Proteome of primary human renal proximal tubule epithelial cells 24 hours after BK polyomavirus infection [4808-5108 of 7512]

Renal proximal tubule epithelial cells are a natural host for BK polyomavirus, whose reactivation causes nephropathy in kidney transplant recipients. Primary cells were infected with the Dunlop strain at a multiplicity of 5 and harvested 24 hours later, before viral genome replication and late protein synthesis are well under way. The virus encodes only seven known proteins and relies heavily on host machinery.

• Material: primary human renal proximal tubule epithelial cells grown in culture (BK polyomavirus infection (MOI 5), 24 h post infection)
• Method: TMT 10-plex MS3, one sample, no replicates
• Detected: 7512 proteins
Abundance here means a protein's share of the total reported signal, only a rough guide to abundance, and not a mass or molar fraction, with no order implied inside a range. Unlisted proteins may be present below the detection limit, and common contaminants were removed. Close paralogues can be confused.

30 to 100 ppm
ABCB4; ABCB6; ABL1; ABRAXAS1; ABTB3; ACAD8; ACOT13; ACSF3; ADPGK; AGO1; ALMS1; ANKMY2; AP2S1; ARHGAP6; ARHGEF40; ARMCX3; ARMH3; ARRDC1; ARSA; ASB1; ATF2; ATF6; ATG13; ATN1.
ATP13A2; ATP6V1F; ATXN7; AXIN1; BCAR3; BCKDHB; BCL9L; BCS1L; BLM; BLTP3B; BPGM; BRD3; BRPF1; BTBD1; C2orf76; C8orf76; CACTIN; CAMLG; CD58; CDC26; CDK4; CENPC; CEP104; CHD9.
CHMP2B; CHMP3; CIR1; COG8; CXXC1; CYBA; CYP20A1; D2HGDH; DAD1; DDAH2; DDX51; DDX59; DENND2B; DENND2D; DERPC; DHODH; DHX57; DOHH; DPP8; DPYD; DYNLT2B; EDEM3; EEIG1; EFNB2.
ELOB; EML1; ERBB2; ERI1; ERICH5; EXOC6; EXOG; EXOSC6; FAM83F; FARS2; FAU; FBXL18; FBXO9; FBXW11; FERRY3; FEZ2; FHIT; FIS1; FLYWCH2; GABPA; GATA3; GDAP2; GDPD1; GDPGP1.
GEMIN8; GGPS1; GINS4; GLA; GLIPR1; GNAI1; GORAB; GPAT4; GPS2; GSPT2; GTPBP2; HCCS; HDAC3; HINT2; HIRIP3; HS1BP3; HSPBP1; IAH1; INPP5F; INPP5K; IQSEC2; ISG20L2; ITGB8; ITPKA.
KIAA1143; KIAA1191; KIF3C; KIN; KMT2D; LIMK2; LRRK2; LSM14A; LSM2; LSM6; MAP1A; MAP2K7; MAPK13; MAPRE3; MAZ; MBD1; MBD4; MCRS1; MED29; MED31; MLLT1; MLLT11; MME; MMTAG2.
MRPS16; MRPS25; MT-ND1; MTCL3; MTMR2; MTRFR; MTSS2; MTX2; MVB12A; NAA30; NACC2; NCAPG2; NDUFAF4; NDUFS4; NEPRO; NFAT5; NID1; NIN; NIPSNAP3A; NOP10; NRBP2; NSMCE4A; NT5DC2; NUDT4.
NUP42; OBSL1; OSMR; OTUD6B; OXSM; PABIR2; PAG1; PAN3; PARD6G; PARS2; PBLD; PDK3; PFDN4; PHF5A; PIGG; PIGO; PLBD1; PLD2; PLGRKT; PMF1-BGLAP; POLG; POMP; PPIC; PPP1R13B.
PPP4C; PRAG1; PRKAA2; PRPF38A; PRPSAP2; PRR5-ARHGAP8; PRTFDC1; PTGS1; PTPRA; PYCARD; RBFOX2; RBM15B; RBPJ; RGS12; RLIG1; RMND5A; RNASEH2A; RPF1; RPP40; RPRD1B; RPS19BP1; RRM2B; RSPRY1; SCLY.
SDE2; SDHC; SELENOF; SERGEF; SESN2; SH3BGRL; SHARPIN; SHFL; SKA2; SLC16A1; SLC25A11; SLC25A15; SLC25A4; SLC35F6; SLC44A2; SLC67A1; SLC6A6; SMAD3; SMAP1; SMARCAL1; SMG5; SNIP1; SNX13; SNX18.
SPIRE1; SRGAP3; SRR; SRSF8; STAP2; STK11; STK17A; SURF1; SYK; TAF1; TBC1D20; TBL1X; TDRKH; TECPR2; TGS1; THNSL1; THOC6; THOC7; TIMM10B; TIMM9; TLK2; TMCC3; TMEM126A; TMEM209.
TMLHE; TMX4; TNFRSF10D; TNS4; TOLLIP; TOM1; TP53RK; TPM2; TPM4; TRIM3; TSC2; TTC28; TYW3; TYW5; UBE2D3; UBE2F; USF2; USP33; UTP25; VAMP7; VHL; VPS37C; VTI1A; WARS2.
WBP4; WDR41; WDR6; YIPF3; ZC3HAV1L; ZCCHC9; ZDHHC20; ZFYVE1; ZFYVE9; ZGPAT; ZMAT2; ZNF532; ZNF608.